Gallus gallus CHTF18, AAA domain-containing protein

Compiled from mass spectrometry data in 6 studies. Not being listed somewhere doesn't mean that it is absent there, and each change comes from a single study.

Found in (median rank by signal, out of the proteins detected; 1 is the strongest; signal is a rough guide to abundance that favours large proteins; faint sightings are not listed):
bursa of Fabricius (Gallus gallus with Reticuloendotheliosis virus); #1500 of 5600 (1 study)
DT40 cells; #2800 of 5100 (2 studies, 2700 to 2900)
midbrain; #3100 of 5800 (1 study)

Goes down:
day 6 vs day 1 of chondrogenic culture [chondrogenic micromass cultures from chicken embryonic limb bud chondroprogenitor cells]: 2.3x (n=3)

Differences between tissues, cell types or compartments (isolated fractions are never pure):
migrasomes (collagen) vs cell body [Gallus gallus embryo cells]: 1.8x lower (n=3)
migrasomes (trypsin) vs cell body [Gallus gallus embryo cells]: 1.8x lower (n=2)